Title: BT_3912 (Chromosome segregation protein SMC), Bacteroides thetaiotaomicron

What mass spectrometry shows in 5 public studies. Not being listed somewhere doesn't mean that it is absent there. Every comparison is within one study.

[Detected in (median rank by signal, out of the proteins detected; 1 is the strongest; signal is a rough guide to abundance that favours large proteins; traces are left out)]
• cultured cells (Bacteroides thetaiotaomicron with Agathobacter rectalis); rank 490 of 2000 (1 study)
• cultured cells; rank 580 of 1900 (4 studies, 410 to 750)

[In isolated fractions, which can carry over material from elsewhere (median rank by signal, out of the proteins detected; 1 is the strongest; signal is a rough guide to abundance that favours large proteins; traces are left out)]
• cultured cells, membranes; rank 240 of 3200 (1 study)